Title: Strn4 (Striatin-4) in Mus musculus [P58404]

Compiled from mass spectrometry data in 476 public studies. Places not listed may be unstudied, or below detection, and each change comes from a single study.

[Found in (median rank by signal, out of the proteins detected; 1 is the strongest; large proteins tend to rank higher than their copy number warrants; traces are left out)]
- peritoneal mast cells — no. 380 of 4700 (1 study)
- cortical neurons (Mus musculus with West Nile virus) — no. 530 of 4800 (1 study)
- dentate gyrus — no. 540 of 3800 (2 studies, 510 to 560)
- cultured hippocampal neurons — no. 980 of 4400 (1 study)
- hippocampal neurons — no. 1300 of 7300 (2 studies, 780 to 1800)
- liver endothelial cells — no. 960 of 4100 (1 study)
- quadriceps muscle — no. 840 of 3100 (1 study)
- B16-F10 cells — no. 1300 of 7400 (1 study)
- primary neurons — no. 1500 of 9200 (1 study)
- kidney glomerulus — no. 1500 of 8800 (1 study)
- embryonic cerebral cortex — no. 1300 of 6200 (2 studies, 1000 to 1600)
- neuroblastoma tumor — no. 1500 of 8200 (2 studies, 1300 to 1800)
- embryo head — no. 1600 of 7400 (1 study)
- forebrain excitatory neurons — no. 1300 of 4700 (1 study)
- hippocampus — no. 1300 of 4300 (41 studies, middle half 1100 to 1500)
- cortical neurons — no. 1400 of 4900 (9 studies, middle half 830 to 1700)
- medial prefrontal cortex — no. 990 of 2400 (1 study)
- striatum — no. 1600 of 5400 (8 studies, middle half 1300 to 2000)
- cerebral cortex — no. 1500 of 5000 (13 studies, middle half 1100 to 1600)
- inhibitory forebrain neurons — no. 1400 of 3800 (1 study)
- nucleus accumbens — no. 1600 of 5400 (1 study)
- cortical cultures (Mus musculus with Human alphaherpesvirus 1) — no. 1400 of 4100 (1 study)
- mixed forebrain culture — no. 1300 of 3300 (1 study)
- cortical GFP-negative cells — no. 1300 of 3200 (1 study)
- naive CD4+ T cells — no. 1600 of 4500 (1 study)
- tenocytes — no. 1900 of 6200 (1 study)
- blood progenitor cells — no. 2200 of 8300 (1 study)
- bone marrow monocytes — no. 1500 of 4100 (1 study)
- neural progenitor cells — no. 1700 of 4600 (2 studies, 1300 to 2000)
- cortical cultures — no. 1300 of 2700 (2 studies, 730 to 1800)
- spermatocytes — no. 2000 of 7000 (1 study)
- spermatogonia — no. 1900 of 5900 (2 studies, 1300 to 2500)
- frontal cortex — no. 1800 of 5400 (2 studies, 1300 to 2300)
- prefrontal cortex — no. 1900 of 5600 (4 studies, 1800 to 2200)
- cardiac outflow tract — no. 2000 of 6200 (1 study)
- spinal cord macrophages — no. 2300 of 8400 (1 study)
- B cells — no. 2000 of 6000 (3 studies, 1900 to 2300)
- thalamus — no. 2500 of 8800 (1 study)
- brain — no. 1700 of 4400 (43 studies, middle half 1400 to 2200)
- neocortex — no. 1900 of 5100 (1 study)
- subcutaneous adipose tissue — no. 2500 of 8700 (1 study)
- femur — no. 2100 of 6200 (1 study)
- pancreatic islets — no. 2300 of 7200 (4 studies, 1600 to 3500)
- spleen B cells — no. 2100 of 5900 (2 studies, 2000 to 2100)
- midbrain — no. 1900 of 5100 (1 study)
- corpus callosum — no. 1900 of 5100 (2 studies, 1800 to 2100)
- neural stem cells — no. 1700 of 4000 (3 studies, 1100 to 2100)
- glomeruli — no. 2700 of 9700 (1 study)
- cortico-hippocampal neurons — no. 1700 of 3800 (1 study)
- visceral adipose tissue — no. 2600 of 8700 (1 study)
- C2C12 cells — no. 2200 of 6100 (2 studies, 1500 to 2800)
- liver sinusoidal endothelial cells — no. 2200 of 6500 (1 study)
- alveolar type 2 cells — no. 1700 of 3700 (1 study)
- posterior presomitic mesoderm — no. 2400 of 7400 (1 study)
- motor cortex — no. 1300 of 2100 (1 study)
- IMG microglial cells — no. 2500 of 7700 (2 studies, 2200 to 2800)
- forearm bone — no. 2300 of 6400 (1 study)
- hippocampal CA pyramidal cell layer — no. 1800 of 3800 (1 study)
- blastocyst — no. 2100 of 5200 (2 studies, 1500 to 2600)
- NCU10K cells — no. 1700 of 3600 (1 study)
- glomerular endothelial cells — no. 1800 of 4000 (1 study)
- bone marrow pro/pre-B cells — no. 1900 of 4200 (1 study)
- anterior presomitic mesoderm — no. 2600 of 7500 (1 study)
- MH22a cells — no. 2400 of 6300 (1 study)
- round spermatids — no. 2300 of 6100 (2 studies, 1900 to 2700)
- paw skin — no. 2500 of 6900 (2 studies, 2400 to 2500)
- Neuro-2a cells — no. 2500 of 7200 (2 studies, 2000 to 3100)
- bone marrow inflammatory monocytes — no. 2400 of 6700 (1 study)
- spinal cord stem cell cultures — no. 2100 of 4900 (1 study)
- olfactory bulb — no. 1800 of 3600 (3 studies, 1000 to 2500)
- retina — no. 2000 of 4500 (9 studies, middle half 1400 to 2100)
- hypothalamus — no. 2400 of 6200 (6 studies, 900 to 3800)
- colon — no. 2600 of 7500 (5 studies, 1900 to 5000)
- astrocytes — no. 2400 of 6200 (1 study)
- thoracic aorta — no. 2700 of 7900 (1 study)
- mIMCD-3 cells — no. 2200 of 5100 (2 studies, 1700 to 2700)
- CD4+ T cells — no. 2600 of 7100 (7 studies, 1900 to 3300)
- sciatic nerve — no. 2500 of 6700 (4 studies, 1800 to 3100)
- lung — no. 2300 of 5800 (17 studies, middle half 2000 to 2800)
- adipose tissue — no. 2500 of 6500 (1 study)
- AML12 cells — no. 2400 of 5800 (2 studies, 1900 to 2800)
- pluripotent stem cells — no. 2600 of 7000 (1 study)
- kidney medullary cells — no. 2000 of 4200 (1 study)
- heart left ventricle — no. 2200 of 5000 (3 studies, 2200 to 2300)
- head — no. 2400 of 5800 (1 study)
- intestinal crypts — no. 2000 of 4100 (1 study)
- pelvis — no. 2500 of 6100 (1 study)
- CD8+ T cells — no. 2600 of 6700 (11 studies, middle half 1900 to 3200)
- somites — no. 2800 of 7500 (1 study)
- naive CD8+ T cells — no. 2200 of 4700 (2 studies, 2100 to 2300)
- embryonic fibroblasts — no. 2600 of 6500 (17 studies, middle half 2500 to 2900)
- Th2 cells — no. 2800 of 7100 (1 study)
- cortex — no. 2100 of 4200 (3 studies, 880 to 2600)
- muscle stem cells — no. 2500 of 5900 (2 studies, 2500 to 2600)
- peritoneal exudate cells — no. 2300 of 4700 (1 study)
- marginal zone B cells — no. 2300 of 4900 (1 study)
- splenic marginal zone B cells — no. 2300 of 4900 (1 study)
- cultured microglia — no. 2800 of 7000 (1 study)
- testis — no. 2900 of 7200 (5 studies, 2400 to 4100)
- mammary xenograft tumor (Homo sapiens with Mus musculus) — no. 3000 of 8100 (1 study)
- dentate gyrus granule cell layer — no. 2100 of 3700 (1 study)
- podocytes — no. 2500 of 5500 (2 studies, 2300 to 2700)
- colon (Mus musculus with Citrobacter rodentium) — no. 2300 of 4700 (1 study)
- embryo — no. 2600 of 5700 (1 study)
- glomerulus — no. 2400 of 5100 (4 studies, 2100 to 2600)
- neural retina — no. 2700 of 6200 (2 studies, 2100 to 3300)
- T cells — no. 2800 of 6800 (2 studies)
- ovary — no. 2800 of 6900 (2 studies, 2000 to 3700)
- cerebellum — no. 2800 of 6600 (5 studies, 660 to 3900)
- bEnd.3 cells — no. 2500 of 5300 (2 studies)
- natural killer cells — no. 2300 of 4600 (2 studies, 2000 to 2600)
- hepatoma cells — no. 3200 of 8600 (1 study)
- mini-oocytes — no. 2700 of 6000 (1 study)
- retinal progenitor cells — no. 2400 of 4700 (1 study)
- LM3 cells — no. 2600 of 5800 (1 study)
- lung tumor — no. 2500 of 5000 (2 studies, 1700 to 3200)
- iKras PDAC cells — no. 2500 of 5100 (1 study)
- mesangial cells — no. 2100 of 3500 (1 study)
- small cell lung cancer cells — no. 2700 of 5700 (1 study)
- ML-1 cells — no. 2900 of 7000 (1 study)
- MutuDC cells — no. 2800 of 6400 (1 study)
- bone marrow-derived macrophages — no. 2800 of 6200 (7 studies, 2100 to 4200)
- pre-B cells — no. 2000 of 3000 (2 studies, 1800 to 2200)
- forebrain — no. 2500 of 4700 (2 studies, 1000 to 3900)
- pancreatic epithelial cells — no. 2600 of 5400 (1 study)
- activated B cells — no. 3200 of 7800 (2 studies, 3000 to 3400)
- activated splenocytes — no. 2600 of 5000 (1 study)
- right ventricle — no. 2600 of 4900 (3 studies, 2200 to 2700)
- thymus — no. 3200 of 7900 (2 studies, 2600 to 3800)
- late 1-cell embryo — no. 2700 of 5200 (2 studies, 2600 to 2700)
- mast cells — no. 3000 of 6600 (1 study)
- gastruloids — no. 2600 of 5000 (1 study)
- left ventricle — no. 2600 of 4800 (5 studies, 1600 to 3400)
- lung fibroblasts — no. 3100 of 7100 (1 study)
- embryonic stem cells — no. 2700 of 5100 (20 studies, middle half 2300 to 3100)
- primary myoblasts — no. 2900 of 6000 (1 study)
- B16 cells — no. 2800 of 5600 (1 study)
- macrophages — no. 2800 of 5500 (2 studies, 2700 to 2900)
- BMA3.1A7 cells — no. 2800 of 5500 (1 study)
- microglia — no. 3000 of 6300 (7 studies, 1800 to 4500)
- brown adipose tissue — no. 3000 of 6000 (5 studies, 2700 to 4000)
- peritoneal macrophages — no. 3200 of 6800 (1 study)
- gonadal white adipocytes — no. 3400 of 7600 (1 study)
- spleen T cells — no. 2300 of 3300 (1 study)
- cancer-associated fibroblasts — no. 2900 of 5500 (1 study)
- MEF cells — no. 2800 of 5100 (1 study)
- muscle — no. 2300 of 3500 (1 study)
- large intestine — no. 3400 of 7300 (1 study)
- splenic red pulp macrophages — no. 3200 of 6400 (1 study)
- colon epithelial cells — no. 3300 of 6800 (3 studies, 2500 to 3500)
- cecum — no. 2600 of 4200 (1 study)
- cortical astrocytes — no. 3200 of 6500 (1 study)
- full-grown oocytes — no. 2600 of 4200 (1 study)
- lymph node T cells — no. 3400 of 7000 (1 study)
- CLU177 cells — no. 2600 of 4100 (1 study)
- intestine — no. 3100 of 6000 (4 studies, 1500 to 4600)
- heart — no. 2800 of 4800 (14 studies, middle half 2300 to 3200)
- pancreatic cancer cells — no. 3400 of 7100 (1 study)
- oocytes — no. 2800 of 4700 (2 studies, 2500 to 3000)
- blood basophils — no. 2500 of 3700 (1 study)
- late 2-cell embryo — no. 2900 of 5200 (2 studies, 2700 to 3100)
- sublingual gland — no. 2500 of 3900 (1 study)
- epididymal white adipose tissue — no. 3200 of 6200 (3 studies, 3200 to 3300)
- fibroblasts — no. 3300 of 6400 (2 studies, 3100 to 3400)
- right atrium — no. 3000 of 5500 (2 studies, 2700 to 3400)
- blood myeloid cells — no. 3200 of 6000 (1 study)
- γδT17 cells — no. 3200 of 6100 (1 study)
- kidney — no. 3400 of 6700 (10 studies, middle half 3000 to 4200)
- AML cells — no. 3100 of 5600 (1 study)
- alveolar macrophages — no. 2600 of 4000 (1 study)
- colon epithelium (Mus musculus with Citrobacter rodentium) — no. 3300 of 6300 (1 study)
- spleen — no. 3600 of 7500 (9 studies, middle half 3100 to 3800)
- bone marrow — no. 3600 of 7600 (2 studies, 3500 to 3700)
- intestinal epithelial cells — no. 3600 of 7300 (1 study)
- calvaria — no. 2800 of 4600 (1 study)
- gonadal adipose tissue — no. 3400 of 6400 (1 study)
- small intestine — no. 3100 of 5200 (1 study)
- NIH-3T3 cells — no. 3500 of 6800 (3 studies, 2500 to 3800)
- cytotoxic T cells — no. 3500 of 6600 (5 studies, 2600 to 3700)
- NSC-34 cells — no. 3400 of 6300 (1 study)
- left atrium — no. 3200 of 5300 (2 studies, 2800 to 3500)
- RAW264.7 cells — no. 3300 of 5700 (2 studies, 3200 to 3500)
- activated CD4+ T cells — no. 3000 of 4600 (2 studies, 2600 to 3400)
- dorsal root ganglion — no. 4100 of 8800 (2 studies, 3500 to 4800)
- Ba/F3 cells — no. 3200 of 5300 (2 studies, 2700 to 3700)
- pancreas — no. 3800 of 7400 (2 studies, 2900 to 4800)
- Hepa 1-6 cells — no. 3500 of 6100 (2 studies, 2800 to 4200)
- liver — no. 3600 of 6400 (29 studies, middle half 3100 to 4100)
- BV-2 cells — no. 3500 of 6200 (3 studies, 3400 to 4300)
- leukemia stem cells — no. 3500 of 6100 (2 studies, 2500 to 4500)
- distal colon — no. 3500 of 6000 (1 study)
- hepatocytes — no. 3800 of 7100 (2 studies, 3000 to 4600)
- skeletal muscle — no. 4000 of 7500 (2 studies, 3900 to 4000)
- brain endothelial cells — no. 3400 of 5500 (3 studies, 2000 to 3400)
- proximal colon — no. 3500 of 5900 (1 study)
- immortalized bone marrow-derived macrophages — no. 3200 of 4800 (4 studies, 1700 to 3400)
- J774A.1 cells — no. 3500 of 5900 (1 study)
- N9 microglia — no. 3700 of 6300 (1 study)
- stomach — no. 4100 of 7700 (3 studies, 3300 to 4200)
- pancreatic cancer organoids — no. 3300 of 5100 (1 study)
- subcutaneous white adipose tissue — no. 3700 of 6100 (3 studies, 3500 to 3800)
- soleus muscle — no. 3300 of 4800 (1 study)
- intestinal organoids — no. 3500 of 5300 (2 studies, 3200 to 3800)
- hematopoietic progenitor cells — no. 3900 of 6600 (1 study)
- calvarial osteoblasts — no. 3400 of 4800 (1 study)
- immortalized macrophages — no. 3400 of 4900 (1 study)
- pericytes — no. 3400 of 5000 (1 study)
- spinal cord neural stem cells — no. 3600 of 5400 (1 study)
- ileum — no. 3800 of 6100 (1 study)
- CGR8 cells — no. 3900 of 6000 (1 study)
- hippocampal graft (Homo sapiens with Mus musculus) — no. 4600 of 7600 (1 study)

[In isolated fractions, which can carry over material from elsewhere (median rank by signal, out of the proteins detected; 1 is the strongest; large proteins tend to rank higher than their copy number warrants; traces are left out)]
- brain endothelial cells, extracellular vesicles — no. 120 of 4900 (1 study)
- cerebral cortex, synaptoneurosomes — no. 870 of 8600 (1 study)
- hippocampus, FACS-sorted mossy fiber synaptosomes — no. 720 of 2400 (1 study)
- frontal cortex, synaptosomes — no. 860 of 3000 (1 study)
- hippocampus, synaptic membranes — no. 870 of 2900 (1 study)
- brain, synaptoneurosomes — no. 1100 of 4300 (1 study)
- brain, membranes — no. 1200 of 4600 (1 study)
- hippocampus, cytosol — no. 1800 of 7800 (1 study)
- hippocampus, synaptosomes — no. 1700 of 6600 (2 studies, 1300 to 2100)
- cortical neuron soma, soma — no. 1700 of 5800 (1 study)
- bone marrow, membranes — no. 2100 of 8500 (1 study)
- cerebral cortex, cytosol — no. 2100 of 8200 (1 study)
- bone marrow, cytoplasm — no. 2000 of 7300 (1 study)
- cerebral cortex, synaptosomes — no. 2200 of 8100 (1 study)
- lung, nuclear extract — no. 2100 of 7400 (1 study)

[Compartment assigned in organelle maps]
- cytoplasm — liver

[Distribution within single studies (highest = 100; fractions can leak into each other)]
- glomerular endothelial cells 100, mesangial cells 66, podocytes 45
- brain 100, kidney 61, liver 35
- cultured microglia 100, BV-2 cells 38, microglia 27
- hippocampus 100, cerebral cortex 95, cerebellum 45
- brain 100, kidney 46, liver 45
- brain 100, heart 54, small intestine 48, spleen 48, down to liver 32
- fractions of neural stem cells: cytosol 100, whole 74, nucleus 31
- hippocampus 100, frontal cortex 89, olfactory bulb 84, septum 79, down to cerebellum 32

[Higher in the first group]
- wild-type C. rodentium-attached cells (6 dpi) vs uninfected — EpCAM+ colonic epithelial cells sorted from distal colon of C57BL/6 mice — 1.5-fold (n=3)
- CRM12 C. rodentium-attached cells (6 dpi) vs uninfected — EpCAM+ colonic epithelial cells sorted from distal colon of C57BL/6 mice — 1.4-fold (n=3)
- Lonp1 siRNA knockdown vs non-targeting siRNA, both in Clpp knockout cells — immortalized mouse embryonic fibroblasts — quantified only in CLPP KO + LONP1 KD (n=3)
- 4 weeks high-fat diet then 4 weeks chow vs 8 weeks regular chow — epididymal visceral white adipose tissue of mice — quantified only in HFD then chow (n=5)
- HPRT1 DsiRNA lipid nanoparticles vs no lipid nanoparticles, LDLR knockout — liver of mice — 1.9-fold (n=3)
- postnatal day 5 vs day 2 — oocytes isolated from mouse ovaries — 2.3-fold (n=6)

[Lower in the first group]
- LPS + IL-4 stimulation vs naive — primary B cells from mouse lymph nodes, activated in culture — 1.9-fold (n=3)
- Lamp2a knockout vs wild type — cortex and hippocampus of mouse brain — 1.7-fold (n=3)
- CD3/CD28 stimulation for 48 h vs not stimulated, Foxk1 knockout — CD8+ T cells from wild-type mice — 1.5-fold (n=4)
- Clpp knockout vs control, both with non-targeting siRNA — immortalized mouse embryonic fibroblasts — quantified only in control (n=3)
- serum/LIF steady state vs 2iL ground state — mouse E14Tg2a embryonic stem cells — quantified only in 2iL ground state (n=3)
- epiblast-like stem cells (72 h) vs 2iL ground state — mouse E14Tg2a embryonic stem cells — quantified only in 2iL ground state (n=3)
- 2iL to serum/LIF for 1 day vs 2iL — mouse E14Tg2a embryonic stem cells — quantified only in 2iL ground state (n=3)
- LPS (6 h) vs untreated, in MARCKS knockout cells — immortalized mouse macrophages with CRISPR MARCKS knockout — 2.5-fold (n=3)
- 4 weeks vs 1 week of age — kidney of C57BL/6J mice — 1.6-fold (n=10)
- osmotic stress (sucrose 450 mosm/L, 24 h) vs control medium, both mock transfected — mouse embryonic fibroblast (MEF) cells — 2.4-fold (n=5)
- osmotic stress (sucrose 450 mosm/L, 24 h) vs control medium, both Bpgm knockdown — mouse embryonic fibroblast (MEF) cells — 3.2-fold (n=5)
- postnatal day 15 vs day 10 — oocytes isolated from mouse ovaries — 1.7-fold (n=6)
- 24 h 2D culture of primary hepatocytes vs whole liver — primary hepatocytes isolated from liver of adult male C57BL/6NTac mice and 2D-cultured vs liver of adult male C57BL/6NTac mice — 1.7-fold (n=8)

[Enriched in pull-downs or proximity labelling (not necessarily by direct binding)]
- TH-Cre;Rosa26-TurboID biotinylated-protein pull-down vs wild-type without TurboID — streptavidin pull-downs from brainstem of adult mice — quantified only in TurboID mice (n=3)
- FLNc d18-21 pull-down vs FLNc d1-3 pull-down — pull-downs with recombinant human FLNc domains from lysates of differentiated mouse C2 myotubes — quantified only in FLNc d18-21 bait (n=5)
- anti-GR pull-down vs IgG pull-down, in wild-type cells — anti-GR ChIP pull-downs from mouse embryonic fibroblasts — quantified only in wild-type GR (n=3)
- BirA*-Roquin-1 pull-down vs BirA* alone — streptavidin pull-downs of BirA*-fusion proximity labeling in mouse embryonic fibroblasts (MEFs) — 2.2-fold (n=4)
- R3 peptide pull-down vs A3 control peptide pull-down — pull-downs with biotinylated peptides from sciatic nerve axoplasm of mice — quantified only in R3 peptide (n=3)
- R4 peptide pull-down vs N4 control peptide pull-down — pull-downs with biotinylated peptides from sciatic nerve axoplasm of mice — quantified only in R4 peptide (n=3)

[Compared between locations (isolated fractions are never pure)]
- brain capillary fraction vs whole brain lysate — Mus musculus — 2.8-fold lower (n=4)
- isolated brain endothelial cells vs full brain tissue — Mus musculus — 2.5-fold lower (n=4)
- cerebellum vs hippocampus, males — Mus musculus synaptic membranes — 2.2-fold lower (n=4)
- cerebellum vs frontal cortex — Mus musculus — 2.9-fold lower (n=8)
- GFP-positive interneurons vs GFP-negative cells, both from sham mice — Mus musculus — 4.5-fold lower (n=6)
- kidney vs brain — Mus musculus — 1.7-fold lower (n=2)
- kidney vs brain — Mus musculus — 2.2-fold lower (n=2)
- kidney vs liver, ZT7 — Mus musculus nuclear extract — 1.5-fold higher (n=3)
- liver vs brain — Mus musculus — 2.8-fold lower (n=2)
- liver vs brain — Mus musculus — 2.2-fold lower (n=2)
- lung vs liver, ZT7 — Mus musculus nuclear extract — 2.5-fold higher (n=3)
- lung vs liver, ZT10 — Mus musculus nuclear extract — 2.5-fold higher (n=3)
- nucleus vs whole cell input — mouse neural stem cells — 2.3-fold lower (n=4)
- nucleus vs cytosol — mouse neural stem cells — 3.2-fold lower (n=4)
- podocytes vs endothelial cells — Mus musculus — 2.1-fold lower (n=5)
- outer nuclear layer vs photoreceptor segments, in control mice — Mus musculus — 5-fold lower (n=6)

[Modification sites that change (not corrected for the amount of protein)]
- S167 phosphorylation (P58404): etoposide (0.5 µM, 4 h) vs untreated — mouse embryonic stem cells grown in SILAC medium — 2.6-fold lower (n=2)
- S206 phosphorylation (P58404): human ULK1 re-expression vs vector control, both starved in HBSS — ULK1/ULK2 double knockout mouse embryonic fibroblasts — 2.6-fold higher (n=5)
- S223 phosphorylation (P58404): MEK inhibitor vs DMSO — mouse Ba/F3 pro-B cells expressing JAK2 V617F — 2.2-fold lower (n=4)
- S276 phosphorylation (P58404): 32 °C vs 37 °C, both in 350 mOsm/l medium — quiescent primary lung fibroblasts from mice, grown to confluence in culture — 1.6-fold higher (n=2)
- S53 phosphorylation (P58404): 32 °C vs 37 °C, both in 350 mOsm/l medium — quiescent primary lung fibroblasts from mice, grown to confluence in culture — 1.6-fold higher (n=2)
- S53 phosphorylation (P58404): Fgfr2 lacking exon 18 fused to Bicc1 vs full-length Fgfr2 fused to Bicc1 — mouse NMuMG mammary epithelial cells stably expressing the indicated construct — 1.7-fold higher (n=3)
- T377 phosphorylation (P58404): BCNU and auranofin (2 h) vs untreated, both stimulated with insulin — 3T3-L1 adipocytes differentiated in culture from fibroblasts — 2.7-fold higher (n=4)
- T377 phosphorylation (P58404): insulin (100 nM, 10 min) vs no insulin, in MPQ-treated cells — mouse 3T3-L1 adipocytes differentiated in culture — 8.1-fold higher (n=4)